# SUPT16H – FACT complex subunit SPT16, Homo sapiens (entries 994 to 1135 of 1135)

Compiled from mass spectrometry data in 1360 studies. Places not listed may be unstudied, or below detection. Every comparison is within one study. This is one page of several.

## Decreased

* human neocortex-derived neuroepithelial stem cell cultures; 60 days of differentiation vs undifferentiated stem cells: 1.8x (n=3)
* human neocortex-derived neuroepithelial stem cell cultures; 90 days of differentiation vs undifferentiated stem cells: 2.5x (n=3)
* human neocortex-derived neuroepithelial stem cell cultures; 120 days of differentiation vs undifferentiated stem cells: 1.9x (n=2)
* conditioned medium of human DiFi colorectal cancer cells; 3D bioreactor vs 2D plate culture, supermeres: 4.1x (n=3)
* esophageal biopsies from humans; Barrett's esophagus vs normal esophagus: 3.2x (n=5)
* human HCC827 lung adenocarcinoma cells; gefitinib-resistant HCC827/GR vs parental HCC827: 1.6x (n=3)
* lysosomes purified from human HEK293T cells; LYSET knockout vs wild type: 2.1x (n=3)
* human induced pluripotent stem cells undergoing hepatogenic differentiation; day 12 of hepatogenic differentiation vs day 0 undifferentiated: 4.3x (n=4)
* human induced pluripotent stem cells undergoing hepatogenic differentiation; day 12 of HC3X differentiation vs day 0 undifferentiated: 6.8x (n=4)
* human induced pluripotent stem cells undergoing hepatogenic differentiation; day 20 of HC3X differentiation vs day 0 undifferentiated: 7x (n=4)
* human HT-29 colorectal adenocarcinoma cells; 25 µM mitragynine (24 h) vs DMSO vehicle: 1.7x (n=5)
* human hTERT RPE-1 retinal pigment epithelial cells; ionizing radiation-induced senescence vs proliferating cells: 3.9x (n=4)
* NP-40-insoluble fraction of human IMR90 lung fibroblasts; replicative senescent vs proliferative: 1.6x (n=4)
* NP-40-insoluble fraction of human IMR90 lung fibroblasts; replicative senescent vs proliferative, both ATP-supplemented: 1.7x (n=4)
* total lysate of human IMR90 lung fibroblasts; replicative senescent vs proliferative: 1.5x (n=4)
* proliferative early-passage human IMR90 lung fibroblasts; Inflachromene (5 days) vs untreated: 1.8x (n=3)
* proliferative early-passage human IMR90 lung fibroblasts; serum starvation (0.01% FBS, 1 day) vs complete medium: 1.6x (n=3)
* induced hepatocytes differentiated from human iPSCs in culture vs human induced pluripotent stem cells; induced hepatocytes vs iPSCs, both control: 2.1x (n=5)
* human hiPSC-derived Ngn2-induced neurons vs human hiPSCs; Ngn2-induced neurons (18 days) vs hiPSCs: 1.8x (n=2)
* H9 human embryonic stem cells differentiating into induced neurons by NGN2 induction; day 1 vs day 0 of neuronal differentiation: 1.6x (n=2)
* H9 human embryonic stem cells differentiating into induced neurons by NGN2 induction; day 2 vs day 0 of neuronal differentiation: 2.2x (n=2)
* H9 human embryonic stem cells differentiating into induced neurons by NGN2 induction; day 4 vs day 0 of neuronal differentiation: 2.2x (n=2)
* H9 human embryonic stem cells differentiating into induced neurons by NGN2 induction; day 6 vs day 0 of neuronal differentiation: 2x (n=2); this study has 3 more such comparisons
* human iPSC-derived NGN2-induced glial-free excitatory neurons (igNeurons) differentiated from iPSCs; 9 days of differentiation vs undifferentiated iPSCs: 5.4x (n=3)
* human iPSC-derived NGN2-induced glial-free excitatory neurons (igNeurons) differentiated from iPSCs; day 40 neurons vs undifferentiated iPSCs: 9.2x (n=3)
* human iPSC-derived cells carrying doxycycline-inducible NGN2, cultured feeder-free; day 7 of neuronal induction vs undifferentiated iPSCs: 2.3x (n=3)
* human iPSC-derived cells carrying doxycycline-inducible NGN2, cultured feeder-free; day 14 of neuronal induction vs undifferentiated iPSCs: 2.1x (n=3)
* human iPSC-derived cardiomyocytes; day 60 vs day 5 of maturation, wild type: 5.8x (n=3)
* human iPSC-derived cardiomyocytes; day 60 vs day 5 of maturation, cTnC D65A mutant: 2.5x (n=3)
* human iPSC-derived endothelial cells vs human induced pluripotent stem cells; iPSC-derived endothelial cells (day 21) vs undifferentiated iPSCs: 3.8x (n=3)
* human induced pluripotent stem cells differentiated into keratinocytes in culture; day 17 of differentiation vs day 0: 2.4x (n=5)
* human KOLF2.1J iPSCs differentiated into neurons in culture; day 10 of neuronal differentiation vs undifferentiated iPSCs: 2.3x (n=5)
* human KOLF2.1J iPSCs differentiated into neurons in culture; day 14 of neuronal differentiation vs undifferentiated iPSCs: 2.5x (n=5)
* human KOLF2.1J iPSCs differentiated into neurons in culture; day 21 of neuronal differentiation vs undifferentiated iPSCs: 2.6x (n=5)
* human KOLF2.1J iPSCs differentiated into neurons in culture; day 28 of neuronal differentiation vs undifferentiated iPSCs: 2.9x (n=5)
* human NGN3-inducible iPSC-derived neurons (NGN3m line) differentiated in culture; day 5 vs day 0 of doxycycline-induced NGN3 differentiation: 1.5x (n=3)
* human NGN3-inducible iPSC-derived neurons (NGN3m line) differentiated in culture; day 5 vs day 3 of doxycycline-induced NGN3 differentiation: 1.8x (n=3)
* human Ff-I01 iPSCs differentiated into hepatocyte-like cells in 2D culture; day 4 of differentiation vs day 0 iPSCs: 1.7x (n=2)
* human Ff-I01 iPSCs differentiated into hepatocyte-like cells in 2D culture; day 7 of differentiation vs day 0 iPSCs: 1.8x (n=3)
* human Ff-I01 iPSCs differentiated into hepatocyte-like cells in 2D culture; day 9 of differentiation vs day 0 iPSCs: 1.9x (n=3)
* human Ff-I01 iPSCs differentiated into hepatocyte-like cells in 2D culture; day 11 of differentiation vs day 0 iPSCs: 2.5x (n=3); this study has 3 more such comparisons
* human jejunal enteroids derived from adult stem cells; basal-out suspension culture vs Matrigel culture, both in differentiation medium for 6 days: 1.6x (n=4)
* human jejunal enteroids derived from adult stem cells; apical-out suspension culture vs Matrigel culture, both in differentiation medium for 6 days: 2.5x (n=4)
* NP-40-soluble proteins of human K562 cells; heat shock (0 h recovery) vs mock shock: 1.7x (n=3)
* NP-40-soluble proteins of human K562 cells; heat shock (1 h recovery) vs mock shock: 1.4x (n=3)
* NP-40-soluble proteins of human K562 cells; heat shock (2 h recovery) vs mock shock: 1.5x (n=3)
* NP-40-soluble proteins of human K562 cells; heat shock (3 h recovery) vs mock shock: 1.7x (n=3)
* lysosomes isolated by Lyso-IP from human K562 CRISPRi cells (total lysosomal extract); MYLIP knockdown vs non-targeting control: 1.8x (n=3)
* lysosomes isolated by Lyso-IP from human K562 CRISPRi cells (total lysosomal extract); ATP6V1E1 knockdown vs non-targeting control: 2.7x (n=3)
* human imatinib-resistant ImR K562 cells transduced with shRNA; LIN28A shRNA knockdown vs scrambled shRNA: 1.3x (n=3)
* immortalized human KM155C25 skeletal muscle satellite cells; differentiation day 3 (72 h) vs proliferating myoblasts (day -1): 1.3x (n=3)
* immortalized human KM155C25 skeletal muscle satellite cells; differentiation day 4 (96 h) vs proliferating myoblasts (day -1): 1.6x (n=3)
* human LNCaP prostate cancer cells vs human RWPE-1 benign prostate epithelial cells; LNCaP prostate cancer cells vs benign RWPE-1 cells, both in MEM: 3x (n=3)
* human LUHMES cells differentiated towards neurons in culture; day 15 of differentiation vs day 0, wild type: 2.3x (n=3)
* monocyte-derived myeloid cells from healthy human blood donors vs monocytes from healthy human blood donors; M1 macrophages vs monocytes: 2.6x (n=3)
* monocyte-derived myeloid cells from healthy human blood donors vs monocytes from healthy human blood donors; M2 macrophages vs monocytes: 2.6x (n=3)
* human MCF10A cells; TGF-β1 (10 days) vs untreated: 1.5x (n=2)
* human MDA-MB-231 breast cancer cells; palbociclib (7 days) vs DMSO, in serum-containing medium: 2.3x (n=2)
* human MDA-MB-231 breast cancer cells; palbociclib (7 days) vs DMSO, serum-free medium for the last 24 h: 2x (n=3)
* neural progenitor cells differentiated from human induced pluripotent stem cells vs human induced pluripotent stem cells; neural progenitor cells vs pluripotent stem cells: 1.6x (n=6)
* iPSC-derived neural stem cells from human donors; 3D neurosphere culture vs 2D monolayer culture: 1.7x (n=5)
* pancreatic cells differentiated in vitro from human embryonic stem cell line HUES8; day 59 duct-like organoids vs day 13 pancreatic progenitors: 1.5x (n=3)
* human PC-3 prostate cancer cells; long-term zinc treatment vs untreated: 1.7x (n=3)
* human PC3 prostate cancer cells vs human RWPE-1 benign prostate epithelial cells; PC3 prostate cancer cells vs benign RWPE-1 cells, both in MEM: 3.2x (n=3)
* human ReNcell neural stem cells differentiated into neurons; day 3 vs day 0 of neuronal induction, 2D culture: 1.6x (n=2)
* human ReNcell neural stem cells differentiated into neurons; day 8 vs day 0 of neuronal induction, 2D culture: 2.3x (n=2)
* human ReNcell neural stem cells differentiated into neurons; day 18 vs day 0 of neuronal induction, 2D culture: 2.3x (n=2)
* human ReNcell neural stem cells differentiated into neurons; day 3 vs day 0 of neuronal induction, 3D culture: 1.6x (n=2); this study has 2 more such comparisons
* human RPE1 cells arrested in G1 with palbociclib; palbociclib 6 days vs 2 days: 1.6x (n=3)
* human SH-SY5Y neuroblastoma cells; retinoic acid in 10% FBS for 6 days vs undifferentiated: 1.6x (n=3)
* human SH-SY5Y neuroblastoma cells; retinoic acid then retinoic acid plus TPA in 10% FBS for 6 days vs undifferentiated: 1.5x (n=3)
* human SH-SY5Y neuroblastoma cells; differentiation for 10 days vs undifferentiated, wild type: 1.6x (n=3)
* full-thickness skin biopsies from leg wounds of healthy older adults; 2 days after wounding vs 1 day after wounding: 1.4x (n=14)
* tissue-engineered human veins; reconditioning with whole blood vs decellularized: 1.5x (n=15)
* human WI-38 fibroblast cells; aging vs control: 3.1x

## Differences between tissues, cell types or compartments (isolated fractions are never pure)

* Homo sapiens; embryonal carcinoma cells vs foreskin fibroblasts: 2.9x higher (n=3)
* Homo sapiens; primary adipocytes vs stromal vascular fraction: 4.5x lower (n=7)
* Homo sapiens; blood outgrowth endothelial cells vs umbilical vein endothelial cells, both untreated: 2.1x lower (n=3)
* Homo sapiens culture medium; CAF secretome vs colorectal cancer cell secretome: 1.4x lower (n=9)
* Homo sapiens CD4+ T cells; nucleus vs cytosol, resting cells: 1.7x higher (n=3)
* cortical brain tissue of healthy adult humans; isolated cerebral vessels vs bulk cortical tissue: 2x higher (n=4)
* FACS-sorted cells from human cerebral organoids carrying a DCX-YFP reporter; DCX-YFP high vs DCX-YFP negative cells, time point 1: 1.7x lower (n=3)
* Homo sapiens cultured cells; nucleus vs cytoplasm in mock-infected cells: 3x higher (n=4)
* conditioned medium of human DiFi colorectal cancer cells grown in a 3D hollow-fiber bioreactor; non-vesicular fraction vs small EVs: quantified only in Non-vesicular (n=4)
* Homo sapiens; embryonic stem cells vs foreskin fibroblasts: 4.7x higher (n=3)
* Homo sapiens; fibroblasts vs embryonic stem cells: 1.6x lower (n=3)
* Homo sapiens; fibroblasts vs iPSCs: 1.8x lower (n=3)
* Homo sapiens; foreskin fibroblasts vs H9 embryonic stem cells: 1.9x lower (n=3)
* Homo sapiens; foreskin fibroblasts vs HS980 embryonic stem cells: 1.7x lower (n=3)
* Homo sapiens foreskin fibroblasts; nuclear vs cytoplasmic fraction, mock-infected: 4.5x higher (n=3)
* Homo sapiens HEK293F cells; nuclear fraction vs cytoplasmic fraction: 13x higher (n=4)
* human HEK293T cells expressing cleavable epitope-tagged SEC61b; microsomes vs cell lysate: 2x lower (n=3)
* Homo sapiens; hepatic stellate cells vs hepatocytes: 2.6x higher (n=3)
* Homo sapiens; HT-29 cells vs iPSCs: 1.6x lower (n=3)
* Homo sapiens; HUVECs vs iPSCs: 4.5x lower (n=3)
* Homo sapiens iPSC-derived cortical neurons; neurites vs somata, wild-type ZNF804A: 2.4x lower (n=5)
* sorted cells of the IDH1-mutant astrocytoma-derived line LGG275 after growth factor withdrawal; CD44-negative GLAST-negative oligodendrocyte-like cells vs CD44-positive GLAST-positive astrocyte-like cells: 2x higher (n=3)
* Homo sapiens; liver sinusoidal endothelial cells vs hepatocytes: 5.9x higher (n=3)
* Homo sapiens; low-density vs normal-density neutrophils, both from G-CSF-treated donors: 4x higher (n=6)
* Homo sapiens; low-density vs normal-density neutrophils, both after surgery: 5.4x higher (n=4)
* extracellular vesicles from human MDA-MB-231 breast cancer cells; MoVes vs small EVs: 7.2x lower (n=3)
* human neural stem cells; nucleus vs whole cell input: 16x higher (n=4)
* human neural stem cells; nucleus vs cytosol: 12x higher (n=4)
* Homo sapiens; hSYN1::dTomato+ neurons vs SOX2::EGFP+ progenitors at day 40: 1.5x lower (n=3)
* Homo sapiens; hSYN1::dTomato+ neurons vs SOX2::EGFP+ progenitors at day 60: 1.4x lower (n=3)
* Homo sapiens; stroma vs tumor epithelium: 6.2x lower (n=15)
* Homo sapiens; SCC-25 cells vs HSC-6 cells: 1.6x higher (n=3)
* human SW480 colorectal cancer cells; small membrane-bound remnants vs cell lysate: 2.5x lower (n=3)
* human SW620 colorectal cancer cells; small membrane-bound remnants vs cell lysate: 13x lower (n=3)
* Homo sapiens; whole adipose tissue vs stromal vascular fraction: 2x lower (n=7)

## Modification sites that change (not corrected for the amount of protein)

* K216 acetylation (Q9Y5B9): human HAP1 cells; MS-275 (3 µM, 24 h) vs untreated: 1.5x higher (n=3)
* K79 acetylation (Q9Y5B9): human HAP1 cells; HDAC3 knockout with catalytically inactive HDAC3 vs wild type: 1.3x higher (n=3)
* S1013 phosphorylation (Q9Y5B9): human RPE-1 retinal pigment epithelial cells; DYRK1A(WT)-SFB overexpression vs parental: 2.2x lower (n=4)
* S1013 phosphorylation (Q9Y5B9): human RPE-1 retinal pigment epithelial cells; kinase-dead DYRK1A(K188R)-SFB vs wild-type DYRK1A-SFB overexpression: 2.2x higher (n=4)
* S1015 phosphorylation (Q9Y5B9): human PANC-1 pancreatic carcinoma cells; vvDD-IL2 vaccinia virus infection vs mock: 1.4x lower (n=4)
* S1023 phosphorylation (Q9Y5B9): human NCI-H358 lung cancer cells; MRTX1257 (24 h) vs DMSO: 3.4x lower (n=4)
* S1023 phosphorylation (Q9Y5B9): human retinal pigment epithelial cells; USP7 inhibitor (2 h) vs untreated: 2x higher (n=3)
* S1023 phosphorylation (Q9Y5B9): human retinal pigment epithelial cells; USP7 inhibitor (4 h) vs untreated: 2.4x higher (n=2)
* S1023 phosphorylation (Q9Y5B9): human pluripotent stem cells differentiating into cerebral organoids; 8 days vs 0 min of differentiation: 1.4x higher (n=4)
* S1023 and/or S1027 phosphorylation (Q9Y5B9): human BL-2 Burkitt lymphoma cells; 30 min anti-IgM stimulation vs unstimulated, both with DMSO solvent: 1.7x lower (n=2)
* S1026 phosphorylation (Q9Y5B9): human NCI-H358 lung cancer cells; MRTX1257 (24 h) vs DMSO: 2.9x lower (n=4)
* S1026 phosphorylation (Q9Y5B9): human retinal pigment epithelial cells; USP7 inhibitor (2 h) vs untreated: 2.5x higher (n=3)
* S1026 phosphorylation (Q9Y5B9): human retinal pigment epithelial cells; USP7 inhibitor (4 h) vs untreated: 2.7x higher (n=2)
* S650 phosphorylation (Q9Y5B9): human HEL erythroleukemia cells carrying JAK2 V617F; YBX1 shRNA knockdown vs non-targeting shRNA: 2.2x higher (n=4)
* S650 phosphorylation (Q9Y5B9): human OVCAR5 ovarian cancer cells; cisplatin for 24 h vs untreated, V5 control cells: quantified only in V5 untreated (n=4)
* S650 phosphorylation (Q9Y5B9): human OVCAR5 ovarian cancer cells; cisplatin for 24 h vs untreated, V5-CT45 cells: quantified only in CT45 untreated (n=4)
* S650 phosphorylation (Q9Y5B9): human retinal pigment epithelial cells; USP7 inhibitor (2 h) vs untreated: 2.4x higher (n=3)
* S650 phosphorylation (Q9Y5B9): human retinal pigment epithelial cells; USP7 inhibitor (4 h) vs untreated: 4.1x higher (n=2)
* S650 phosphorylation (Q9Y5B9): human SW-480 colorectal adenocarcinoma cells; LB-100 (4 µM, 12 h) vs untreated: 2.7x higher (n=4)
* S979 phosphorylation (Q9Y5B9): human OVCAR5 ovarian cancer cells; cisplatin for 24 h vs untreated, V5 control cells: 3x higher (n=4)
* S979 phosphorylation (Q9Y5B9): human OVCAR5 ovarian cancer cells; cisplatin for 24 h vs untreated, V5-CT45 cells: 3.2x higher (n=4)
* S982 phosphorylation (Q9Y5B9): human A549 cells; HBSS starvation (1 h) vs fed DMEM: 2.3x lower (n=6)
* S982 phosphorylation (Q9Y5B9): human MDA-MB-231 breast cancer cells; PPP1R9B knockout vs parental cells: 3.2x higher (n=3)
* S982 phosphorylation (Q9Y5B9): human MIA PaCa-2 pancreatic cancer cells; MRTX1257 (24 h) vs DMSO: 2x higher (n=4)
* S982 phosphorylation (Q9Y5B9): human PANC-1 pancreatic carcinoma cells; vvDD-IL2 vaccinia virus infection vs mock: 1.5x lower (n=4)
* S982 phosphorylation (Q9Y5B9): human SW-480 colorectal adenocarcinoma cells; LB-100 (4 µM, 12 h) vs untreated: 1.9x lower (n=4)
* S982 phosphorylation (Q9Y5B9): human SW837 colorectal cancer cells; MRTX1257 (72 h) vs DMSO: 5.3x higher (n=4)
* S986 phosphorylation (Q9Y5B9): human OVCAR5 ovarian cancer cells; cisplatin for 24 h vs untreated, V5 control cells: 2.3x higher (n=4)
* S986 phosphorylation (Q9Y5B9): human OVCAR5 ovarian cancer cells; cisplatin for 24 h vs untreated, V5-CT45 cells: 3.8x higher (n=4)
* S986 phosphorylation (Q9Y5B9): human PANC-1 pancreatic carcinoma cells; vvDD-IL2 vaccinia virus infection vs mock: 1.4x lower (n=4)
* S986 phosphorylation (Q9Y5B9): human SW837 colorectal cancer cells; MRTX1257 (72 h) vs DMSO: 2.4x higher (n=4)
* T903 phosphorylation (Q9Y5B9): human PANC-1 pancreatic carcinoma cells; vvDD-IL2 vaccinia virus infection vs mock: 1.6x lower (n=4)